== Malonate--CoA ligase ACSF3, mitochondrial (ACSF3), Homo sapiens [Q4G176] (entries 1 to 211 of 633) ==

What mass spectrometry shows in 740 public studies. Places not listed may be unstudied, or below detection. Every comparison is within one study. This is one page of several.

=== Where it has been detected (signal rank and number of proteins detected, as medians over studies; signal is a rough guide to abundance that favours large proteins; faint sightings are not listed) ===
- MUTZ-3 cells — #500 of 4200 (1 study)
- occipital artery — #620 of 4200 (1 study)
- chronic lymphocytic leukemia cells — #660 of 3800 (3 studies, 650 to 2200)
- AMO-1 cells — #790 of 5300 (1 study)
- DAOY cells — #1100 of 7000 (1 study)
- temporal artery — #870 of 4200 (1 study)
- acute myeloid leukemia cells — #930 of 4300 (1 study)
- heart left ventricle — #1200 of 6800 (2 studies)
- vertebra bone marrow — #1100 of 5400 (1 study)
- adrenal gland — #1300 of 6900 (2 studies, 580 to 2000)
- kidney tubulointerstitium — #1300 of 6800 (1 study)
- AML blasts — #1200 of 5800 (2 studies, 780 to 1600)
- liver spheroids — #1000 of 3700 (2 studies)
- valve interstitial cells — #1500 of 7600 (1 study)
- jejunal enterocytes — #1300 of 6200 (1 study)
- NCI-H929 cells — #1600 of 8500 (1 study)
- proximal tubular epithelial cells — #1400 of 6400 (1 study)
- peripheral blood AML blasts — #1300 of 5500 (1 study)
- blood platelets — #1100 of 4100 (1 study)
- mobilized peripheral blood CD34+ cells — #1600 of 8300 (1 study)
- kidney cortex — #1200 of 4600 (2 studies, 1100 to 1400)
- Jurkat cells — #1400 of 6500 (15 studies, middle half 1000 to 1900)
- Burkitt lymphoma tumor — #1300 of 4900 (1 study)
- bone marrow plasma cells — #1300 of 4900 (2 studies, 990 to 1600)
- patient-derived tumoroids — #1500 of 6600 (1 study)
- peripheral blood leukemia cells — #1400 of 5600 (3 studies, 1300 to 2100)
- JJN-3 cells — #1700 of 8400 (1 study)
- white matter — #1200 of 4000 (2 studies, 470 to 1900)
- pancreatic cancer cells — #1500 of 5900 (2 studies, 1200 to 1700)
- colon goblet cells — #1600 of 6800 (1 study)
- peripheral blood leukocytes — #1200 of 4100 (1 study)
- OCI-Ly1 cells — #1800 of 7900 (1 study)
- leukemic stem/progenitor cells — #1700 of 7800 (1 study)
- hepatocytes — #1200 of 3500 (7 studies, 270 to 1500)
- B cells — #1300 of 4400 (2 studies)
- differentiated neurons — #1100 of 3200 (1 study)
- naive T cells — #1500 of 5400 (1 study)
- intestine — #1000 of 2600 (1 study)
- choroid plexus organoids — #1600 of 6300 (1 study)
- high-grade glioma — #1000 of 2300 (1 study)
- kidney — #1300 of 3600 (6 studies, 970 to 1400)
- primary hepatocytes — #1600 of 5400 (2 studies, 1400 to 1700)
- pelvis bone marrow — #1600 of 5500 (1 study)
- jejunal mucosa — #1700 of 6400 (1 study)
- pleura — #1600 of 5500 (1 study)
- kidney tubules — #1500 of 5000 (1 study)
- K029A cells — #1800 of 6600 (1 study)
- HMy2.C1R cells — #1900 of 7700 (1 study)
- Hep3B2.1-7 cells — #1800 of 6600 (1 study)
- prostate tumor orthograft (Homo sapiens with Mus musculus) — #1200 of 3000 (1 study)
- hepatocyte spheroids — #1300 of 3200 (3 studies, 1200 to 1400)
- MCF10A cells — #1800 of 6800 (6 studies, 1400 to 3200)
- CD34+ hematopoietic stem/progenitor cells — #1900 of 7000 (1 study)
- CD4+ T cells — #2000 of 7700 (3 studies, 1700 to 3000)
- GSC456 glioblastoma stem cells — #1900 of 7000 (1 study)
- A549-ACE2 cells (Homo sapiens with Severe acute respiratory syndrome coronavirus 2) — #1800 of 6300 (1 study)
- KM12C cells — #1900 of 6800 (1 study)
- LP-1 cells — #2100 of 8100 (1 study)
- JeKo-1 cells — #1700 of 5500 (1 study)
- SW1463 cells — #2100 of 8600 (1 study)
- prefrontal cortex — #2200 of 8500 (1 study)
- A549-ACE2 cells — #1900 of 6300 (1 study)
- CD3+ T cells — #1300 of 3100 (1 study)
- conventional CD4+ T cells — #1300 of 3000 (1 study)
- lung adenocarcinoma cells — #2000 of 7100 (2 studies, 1800 to 2100)
- iPSC-derived astrocytes — #1900 of 6800 (3 studies, 1700 to 2900)
- CD4+ CAR-T cells — #1700 of 5100 (1 study)
- colon organoids — #2000 of 7500 (1 study)
- memory T cells — #1800 of 5500 (1 study)
- CD4+CCR6+ T cells — #1700 of 5000 (1 study)
- WaGa cells (Homo sapiens with Merkel cell polyomavirus) — #1500 of 4200 (1 study)
- differentiated neural progenitor cells — #1900 of 5900 (1 study)
- skin fibroblasts — #1800 of 5700 (3 studies, 1200 to 5900)
- CD34+ bone marrow cells — #1600 of 4100 (1 study)
- MCF7-TR cells — #1400 of 3100 (1 study)
- N/TERT-1 keratinocytes — #2000 of 6900 (1 study)
- monocytes — #1300 of 2800 (1 study)
- peripheral blood mononuclear cells — #1900 of 6100 (4 studies, 790 to 3300)
- TT cells — #2200 of 8100 (1 study)
- A549 cells (Homo sapiens with Influenza A virus) — #2300 of 8600 (3 studies, 2000 to 3700)
- NCI-H292 cells — #1100 of 2000 (1 study)
- liver — #1800 of 4800 (18 studies, middle half 1500 to 1900)
- bronchoalveolar lavage fluid — #1700 of 4600 (1 study)
- naive B cells — #1500 of 3300 (2 studies, 1200 to 1700)
- KM12L4a cells — #1900 of 5600 (1 study)
- regulatory T cells — #1400 of 3100 (1 study)
- skin tumor — #2100 of 6500 (1 study)
- A549-hACE2 cells (Homo sapiens with Severe acute respiratory syndrome coronavirus 2) — #2100 of 6700 (1 study)
- cervical squamous cell carcinoma cells — #2100 of 6300 (1 study)
- pancreas — #2100 of 6200 (3 studies, 470 to 2200)
- exocrine pancreas parenchyma — #2000 of 5900 (1 study)
- A549-hACE2 cells — #2200 of 6700 (1 study)
- H460 cells — #2100 of 6500 (1 study)
- HepAD38 cells — #1800 of 4400 (1 study)
- SEM cells — #2400 of 8100 (1 study)
- prostate cancer organoids — #2200 of 7100 (1 study)
- nasal epithelium ALI culture (Homo sapiens with Severe acute respiratory syndrome coronavirus 2) — #1700 of 4300 (1 study)
- BT-20 cells — #2100 of 6000 (2 studies, 1900 to 2200)
- NCI-H660 cells — #2600 of 9500 (1 study)
- pancreatic islets — #2000 of 5800 (2 studies, 1100 to 3000)
- Merkel cell carcinoma xenograft tumor (Homo sapiens with Mus musculus) — #2800 of 11000 (1 study)
- UPMD2 cells — #1500 of 3200 (1 study)
- iPSC-derived cardiac cells — #2200 of 6800 (1 study)
- nasal epithelium ALI culture — #1800 of 4300 (1 study)
- glioblastoma primary cells — #1500 of 3200 (1 study)
- pancreatic tumor — #2500 of 8200 (2 studies, 2200 to 2800)
- D283 Med cells — #2700 of 9600 (1 study)
- 92-1 cells — #1500 of 2900 (1 study)
- craniopharyngioma — #1600 of 3600 (1 study)
- MCF-7 cells — #2200 of 6400 (21 studies, middle half 1900 to 2700)
- right atrium — #2000 of 5200 (2 studies)
- platelets — #1600 of 3500 (3 studies, 1300 to 2600)
- thyroid — #1200 of 1900 (1 study)
- P12-ICHIKAWA cells — #1600 of 3300 (1 study)
- MIA PaCa-2 cells — #2200 of 6100 (8 studies, middle half 2000 to 2300)
- iPSC-derived microglia — #2300 of 6700 (2 studies, 2100 to 2500)
- fibroblasts (Homo sapiens with Human betaherpesvirus 5) — #2300 of 6900 (1 study)
- PeTa cells — #1700 of 3700 (1 study)
- colorectal adenoma — #2000 of 5200 (2 studies, 1200 to 2900)
- astrocytes — #2100 of 5600 (1 study)
- iPSC-derived macrophages — #1700 of 3700 (3 studies, 1300 to 1900)
- metastatic pancreatic ductal adenocarcinoma tumor — #2400 of 7000 (1 study)
- HCT116 cells — #2200 of 5900 (26 studies, middle half 1600 to 2400)
- perirhinal cortex — #2000 of 4900 (1 study)
- tonsil — #2000 of 5000 (1 study)
- monocytes (Homo sapiens with Zika virus) — #1500 of 2800 (1 study)
- skull bone marrow — #1900 of 4300 (1 study)
- low-grade serous ovarian cancer cells — #1700 of 3400 (1 study)
- CA1 region of hippocampus — #2100 of 5300 (1 study)
- left ventricle — #2100 of 5000 (5 studies, 1700 to 3000)
- nasal mucosa — #1900 of 4000 (1 study)
- brain — #2100 of 5100 (3 studies, 1900 to 2700)
- astrocytes (Homo sapiens with Human immunodeficiency virus 1 with Severe acute respiratory syndrome coronavirus 2) — #2200 of 5600 (1 study)
- MCF7 and T47D cells — #2500 of 7400 (1 study)
- HepaRG cells — #1400 of 2300 (2 studies, 1200 to 1700)
- rectal cancer — #1900 of 4000 (1 study)
- enteroids — #2400 of 6300 (1 study)
- iPSC-derived retinal pigment epithelium — #2600 of 7600 (1 study)
- KM12SM cells — #2400 of 6700 (1 study)
- esophagus — #2300 of 5800 (3 studies, 2200 to 3900)
- Hs 578T cells — #2300 of 5800 (1 study)
- pancreatic stroma — #2200 of 5300 (1 study)
- AML cells — #2300 of 5800 (4 studies, 1900 to 2400)
- BT-549 cells — #2600 of 7200 (2 studies, 2100 to 3000)
- Flp-In T-REx 293 cells — #2800 of 8300 (1 study)
- SaOS-2 cells — #2500 of 7000 (1 study)
- astrocytes (Homo sapiens with Severe acute respiratory syndrome coronavirus 2) — #2300 of 5600 (1 study)
- CD8+ T cells — #1400 of 2100 (1 study)
- colon — #2000 of 4400 (5 studies, 1300 to 2600)
- SNU-423 cells — #2500 of 6600 (1 study)
- Ramos cells — #2300 of 5500 (4 studies, 1800 to 2800)
- left atrium — #2200 of 5300 (1 study)
- U1 cells (Homo sapiens with Human immunodeficiency virus 1) — #2500 of 6400 (1 study)
- entorhinal cortex — #2100 of 4800 (1 study)
- KG-1 cells — #2400 of 6000 (1 study)
- LNCaP AI cells — #2500 of 6700 (1 study)
- transplanted colon organoids — #2100 of 4700 (1 study)
- granulosa cells — #2000 of 4000 (2 studies, 1900 to 2000)
- T47D cells — #2300 of 5600 (3 studies, 1500 to 2600)
- H4 neuroglioma cells — #1800 of 3500 (1 study)
- Capan-2 cells — #2200 of 4900 (1 study)
- iPSC-derived endothelial cells — #2500 of 6700 (1 study)
- heart — #2000 of 4300 (2 studies, 1600 to 2500)
- intestinal epithelial cell monolayers — #2300 of 5500 (1 study)
- HepG2 cells — #2600 of 7200 (15 studies, middle half 2100 to 3300)
- cancer cell lines — #2600 of 6900 (2 studies, 1500 to 3700)
- midbrain organoids — #2500 of 6300 (1 study)
- exocrine pancreas — #2400 of 5800 (2 studies, 2300 to 2500)
- pericytes — #2500 of 6500 (1 study)
- HBLAK cells — #1600 of 2400 (1 study)
- Ishikawa cells — #2600 of 6800 (1 study)
- bladder cancer cell lines — #2200 of 4900 (1 study)
- cerebral cortex — #2400 of 5500 (5 studies, 1600 to 2900)
- induced hepatocytes — #2400 of 5900 (1 study)
- microglia — #2700 of 7200 (1 study)
- pancreatic neuroendocrine neoplasm — #2700 of 7000 (1 study)
- U-87 MG cells — #2800 of 7400 (3 studies, 1200 to 3600)
- CD8+ CAR-T cells — #2600 of 6400 (1 study)
- kidney tubular epithelial cells — #3100 of 9200 (1 study)
- PEO1 cells — #2600 of 6300 (1 study)
- jejunal enteroids — #2700 of 6700 (1 study)
- monocyte-derived macrophages — #2500 of 5700 (6 studies, 1300 to 3200)
- iPSC-derived cardioids — #2200 of 4600 (1 study)
- umbilical vein endothelial cells — #2600 of 6200 (2 studies, 2000 to 3100)
- interventricular septum — #2400 of 5400 (1 study)
- limbal epithelial stem cells — #2100 of 4100 (1 study)
- liver metastasis — #2700 of 7000 (1 study)
- cultured cancer cells — #3000 of 8300 (1 study)
- iPSC-derived neural cells — #3000 of 8300 (1 study)
- MV4-11 cells — #2600 of 6300 (6 studies, 1700 to 3500)
- myocardium — #2600 of 6000 (1 study)
- ovarian carcinoma — #2200 of 4400 (1 study)
- EBC-1 cells — #2800 of 7100 (1 study)
- HEL92.1.7 cells — #2600 of 5800 (1 study)
- QH cells — #2000 of 3500 (1 study)
- BT-474 cells — #2600 of 5800 (4 studies, 660 to 3000)
- MKL-1 cells (Homo sapiens with Merkel cell polyomavirus) — #2100 of 3900 (1 study)
- occipital cortex — #2100 of 3800 (1 study)
- BT12 cells — #1600 of 2400 (1 study)
- A431 cells — #3000 of 7900 (3 studies, 2800 to 4800)
- MOLM-13 cells — #2600 of 5800 (3 studies, 1600 to 4000)
- cultured adipocytes — #2600 of 6000 (1 study)
- Calu-3 cells — #2900 of 7400 (2 studies, 2800 to 3000)
- KYSE-270 cells — #3100 of 8300 (1 study)
- iPSC-derived dopaminergic neurons — #3200 of 8800 (1 study)
- tumor — #2700 of 6200 (1 study)
- induced regulatory T cells — #2000 of 3500 (1 study)
- thoracic aorta — #2800 of 6800 (1 study)
- myospheres — #1700 of 2500 (1 study)
- skeletal muscle fibers — #1900 of 3200 (1 study)
- cerebellum — #2100 of 3700 (3 studies, 1500 to 2500)